Serine/threonine-protein phosphatase 2A catalytic subunit alpha isoform (Ppp2ca) in Mus musculus (entries 1 to 166 of 332)

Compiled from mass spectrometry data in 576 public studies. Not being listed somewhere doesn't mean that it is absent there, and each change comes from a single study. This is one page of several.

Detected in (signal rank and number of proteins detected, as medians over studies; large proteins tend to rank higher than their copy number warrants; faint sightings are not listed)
* midbrain [rank 69 of 5100 (1 study)]
* cortical neurons (Mus musculus with West Nile virus) [rank 240 of 4800 (1 study)]
* cortico-hippocampal neurons [rank 230 of 3800 (1 study)]
* thymus [rank 330 of 7800 (3 studies, 300 to 460)]
* cortex [rank 230 of 3400 (4 studies, 88 to 400)]
* striatum [rank 280 of 4600 (10 studies, middle half 200 to 600)]
* cortical neurons [rank 330 of 5500 (6 studies, 190 to 1000)]
* embryonic cerebral cortex [rank 360 of 6200 (2 studies, 210 to 520)]
* brainstem [rank 330 of 5000 (2 studies, 270 to 390)]
* neocortex [rank 360 of 5100 (1 study)]
* prefrontal cortex [rank 400 of 6200 (3 studies, 240 to 2700)]
* spleen [rank 410 of 6400 (8 studies, middle half 360 to 970)]
* neuroblastoma tumor [rank 490 of 8200 (2 studies, 340 to 640)]
* ovary [rank 450 of 6900 (2 studies, 390 to 520)]
* RAW264.7 cells (Mus musculus with Streptococcus suis) [rank 290 of 2800 (1 study)]
* spinal cord stem cell cultures [rank 400 of 4900 (1 study)]
* primary neurons [rank 410 of 5000 (2 studies, 350 to 480)]
* calvarial osteoblasts [rank 430 of 4800 (1 study)]
* MutuDC cells [rank 510 of 6400 (1 study)]
* iKras PDAC cells [rank 460 of 5100 (1 study)]
* hippocampus [rank 420 of 4200 (36 studies, middle half 270 to 780)]
* caudate putamen [rank 250 of 1500 (1 study)]
* pluripotent stem cells [rank 560 of 7000 (1 study)]
* synovial fluid cells [rank 380 of 3100 (1 study)]
* neural stem cells [rank 430 of 4000 (3 studies, 400 to 440)]
* diaphragm [rank 530 of 6100 (1 study)]
* pancreatic cancer organoids [rank 500 of 5100 (1 study)]
* ventral tegmental area [rank 400 of 3200 (1 study)]
* intestine [rank 610 of 7600 (3 studies, 370 to 1000)]
* seminal vesicle [rank 170 of 560 (1 study)]
* small intestine [rank 600 of 6900 (1 study)]
* Hepa 1-6 cells [rank 490 of 4500 (1 study)]
* brain [rank 560 of 5700 (32 studies, middle half 300 to 1500)]
* medial forebrain bundle [rank 280 of 1500 (1 study)]
* neural progenitor cells [rank 360 of 2400 (3 studies, 270 to 480)]
* gastruloids [rank 490 of 4400 (1 study)]
* C2C12 myoblasts [rank 310 of 1700 (1 study)]
* mIMCD-3 cells [rank 520 of 4700 (1 study)]
* liver sinusoidal endothelial cells [rank 620 of 6500 (1 study)]
* liver endothelial cells [rank 490 of 4100 (1 study)]
* ventral mesencephalon [rank 300 of 1500 (1 study)]
* cultured hippocampal neurons [rank 520 of 4400 (1 study)]
* rectus femoris muscle [rank 410 of 2700 (1 study)]
* spinal cord [rank 460 of 3400 (4 studies, 320 to 730)]
* stomach [rank 710 of 8000 (2 studies, 380 to 1000)]
* cytotoxic T cells [rank 650 of 6700 (4 studies, 590 to 3800)]
* MII oocytes [rank 490 of 3800 (4 studies, 280 to 1100)]
* gonadal white adipocytes [rank 710 of 7600 (1 study)]
* astrocytes [rank 670 of 6800 (2 studies, 120 to 1200)]
* cerebellum [rank 470 of 3200 (6 studies, 190 to 1100)]
* natural killer cells [rank 570 of 4600 (2 studies, 420 to 720)]
* kidney glomerulus [rank 800 of 8800 (1 study)]
* blood progenitor cells [rank 780 of 8300 (1 study)]
* hippocampal neurons [rank 760 of 8000 (1 study)]
* dentate gyrus granule cell layer [rank 530 of 3700 (1 study)]
* lung fibroblasts [rank 730 of 7100 (1 study)]
* intestinal epithelial cells [rank 740 of 7300 (1 study)]
* bone marrow pro/pre-B cells [rank 570 of 4200 (1 study)]
* left ventricle [rank 610 of 4900 (4 studies, 320 to 1000)]
* C2C12 myotubes [rank 540 of 3800 (3 studies, 390 to 1600)]
* hippocampal CA pyramidal cell layer [rank 540 of 3800 (1 study)]
* retina [rank 550 of 3800 (8 studies, middle half 360 to 910)]
* peritoneal macrophages [rank 740 of 6800 (1 study)]
* jejunum [rank 610 of 4500 (4 studies, 440 to 2400)]
* LLC cells [rank 670 of 5500 (1 study)]
* CD4+ T cells [rank 690 of 5900 (8 studies, middle half 440 to 1100)]
* Pfa1 cells [rank 580 of 4100 (1 study)]
* medial prefrontal cortex [rank 450 of 2400 (1 study)]
* Ba/F3 cells [rank 650 of 4900 (3 studies, 430 to 2800)]
* extensor digitorum longus muscle [rank 380 of 1600 (1 study)]
* skeletal muscle fibers [rank 400 of 1800 (1 study)]
* lung neutrophils [rank 590 of 4000 (2 studies, 440 to 740)]
* AML cells [rank 700 of 5600 (1 study)]
* right atrium [rank 700 of 5500 (1 study)]
* thoracic aorta [rank 850 of 7900 (1 study)]
* tibialis anterior muscle [rank 470 of 2500 (2 studies, 420 to 530)]
* subcutaneous white adipose tissue [rank 790 of 6900 (2 studies, 290 to 1300)]
* cone photoreceptors [rank 320 of 1100 (1 study)]
* flexor digitorum brevis muscle [rank 390 of 1700 (1 study)]
* γδT17 cells [rank 760 of 6100 (1 study)]
* soleus muscle [rank 500 of 2500 (6 studies, 390 to 1100)]
* right ventricle [rank 700 of 4900 (3 studies, 650 to 930)]
* left atrium [rank 750 of 5500 (1 study)]
* cerebral cortex [rank 820 of 6500 (10 studies, middle half 460 to 1400)]
* adipose tissue [rank 820 of 6500 (1 study)]
* activated splenocytes [rank 730 of 5000 (1 study)]
* skin fibroblasts [rank 750 of 5400 (1 study)]
* MPC3 cells [rank 530 of 2500 (1 study)]
* 2-cell embryo [rank 450 of 1800 (2 studies, 390 to 520)]
* cecum [rank 700 of 4200 (1 study)]
* embryonic stem cells [rank 760 of 4900 (20 studies, middle half 370 to 1100)]
* bone marrow neutrophils [rank 630 of 3400 (3 studies, 320 to 770)]
* lung tumor [rank 800 of 5500 (1 study)]
* CD8+ T cells [rank 890 of 6800 (9 studies, middle half 390 to 1400)]
* epididymal white adipose tissue [rank 750 of 4800 (5 studies, 390 to 2500)]
* orthotopic ovarian tumor [rank 330 of 930 (1 study)]
* bone marrow-derived macrophages [rank 860 of 6200 (8 studies, middle half 490 to 2700)]
* colon [rank 640 of 3400 (9 studies, middle half 610 to 1300)]
* bone marrow monocytes [rank 720 of 4100 (1 study)]
* splenic CD4+ T cells [rank 460 of 1700 (1 study)]
* MIN6 cells [rank 620 of 3000 (1 study)]
* B16 cells [rank 850 of 5600 (1 study)]
* J774A.1 cells [rank 240 of 430 (1 study)]
* hematopoietic progenitor cells [rank 940 of 6600 (1 study)]
* Purkinje cells [rank 600 of 2600 (1 study)]
* heart [rank 740 of 3800 (20 studies, middle half 540 to 1200)]
* testis [rank 930 of 5900 (7 studies, 430 to 3100)]
* primary myoblasts [rank 780 of 4100 (1 study)]
* gastrocnemius muscle [rank 830 of 4700 (2 studies, 470 to 1200)]
* cortical thymic epithelial cells [rank 660 of 2900 (1 study)]
* osteoclasts [rank 720 of 3400 (1 study)]
* embryonic fibroblasts [rank 860 of 5000 (19 studies, middle half 620 to 1200)]
* 1-cell embryo [rank 550 of 2000 (2 studies, 480 to 620)]
* skeletal muscle [rank 750 of 3700 (10 studies, middle half 530 to 1100)]
* muscle [rank 570 of 2200 (2 studies)]
* hepatocellular carcinoma tumor [rank 410 of 1100 (1 study)]
* immortalized macrophages [rank 870 of 4900 (1 study)]
* late 2-cell embryo [rank 900 of 5200 (2 studies, 710 to 1100)]
* motor cortex [rank 560 of 2100 (1 study)]
* forebrain [rank 530 of 1800 (1 study)]
* BV-2 cells [rank 980 of 6100 (2 studies, 310 to 1600)]
* brown adipose tissue [rank 870 of 4600 (5 studies, 570 to 2000)]
* saliva [rank 670 of 2700 (1 study)]
* blood plasma [rank 560 of 1900 (2 studies, 480 to 640)]
* J774A.1 cells (Mus musculus with Mycobacterium smegmatis) [rank 270 of 430 (1 study)]
* late 1-cell embryo [rank 940 of 5200 (2 studies, 720 to 1200)]
* superior mesenteric artery [rank 640 of 2400 (1 study)]
* oocytes [rank 790 of 3700 (3 studies, 520 to 2600)]
* bEnd.3 cells [rank 970 of 5300 (2 studies, 420 to 1500)]
* 8-cell embryo [rank 580 of 1900 (4 studies, 530 to 1100)]
* 4-cell embryo [rank 560 of 1700 (4 studies, 440 to 1000)]
* marginal zone B cells [rank 960 of 4900 (1 study)]
* splenic marginal zone B cells [rank 960 of 4900 (1 study)]
* embryonic heart ventricle [rank 310 of 500 (1 study)]
* bone marrow-derived dendritic cells (Mus musculus with Murine coronavirus) [rank 700 of 2600 (1 study)]
* subcutaneous adipose tissue [rank 1100 of 6200 (2 studies, 960 to 1200)]
* IMG microglial cells [rank 1200 of 7700 (2 studies, 760 to 1700)]
* lung [rank 1100 of 5800 (11 studies, middle half 710 to 2000)]
* Th2 cells [rank 1200 of 7200 (2 studies, 920 to 1500)]
* cancer-associated fibroblasts [rank 1100 of 5500 (1 study)]
* kidney [rank 970 of 4600 (14 studies, middle half 890 to 1300)]
* B cells [rank 990 of 4700 (2 studies, 590 to 1400)]
* germinal vesicle oocytes [rank 580 of 1600 (1 study)]
* nucleus accumbens [rank 600 of 1700 (4 studies, 79 to 1300)]
* heart left ventricle [rank 1000 of 4600 (4 studies, 940 to 2700)]
* full-grown oocytes [rank 700 of 2200 (1 study)]
* T cells [rank 1200 of 6100 (3 studies, 510 to 1300)]
* cochlea [rank 550 of 1300 (1 study)]
* macrophages [rank 1100 of 5500 (2 studies, 950 to 1300)]
* tenocytes [rank 1200 of 6200 (1 study)]
* ML-1 cells [rank 1300 of 7000 (1 study)]
* GT1-7 cells [rank 950 of 3700 (1 study)]
* visceral adipose tissue [rank 1200 of 6300 (2 studies, 810 to 1700)]
* skin [rank 810 of 2600 (4 studies, 360 to 1100)]
* preosteoclasts [rank 1200 of 5600 (1 study)]
* bone marrow-derived dendritic cells [rank 800 of 2600 (1 study)]
* hematopoietic stem cells [rank 580 of 1400 (2 studies, 370 to 790)]
* metaphase II oocytes [rank 650 of 1600 (1 study)]
* splenic red pulp macrophages [rank 1300 of 6400 (1 study)]
* rod photoreceptors [rank 530 of 1100 (1 study)]
* C2C12 cells [rank 1300 of 6100 (2 studies, 1200 to 1500)]
* corpus callosum [rank 1200 of 5100 (2 studies, 480 to 1900)]
* CGR8 cells [rank 1300 of 6000 (1 study)]
* sciatic nerve [rank 1100 of 4500 (3 studies, 420 to 3000)]
* cardiac outflow tract [rank 1300 of 6200 (1 study)]
* 3T3-L1 adipocytes [rank 940 of 3000 (1 study)]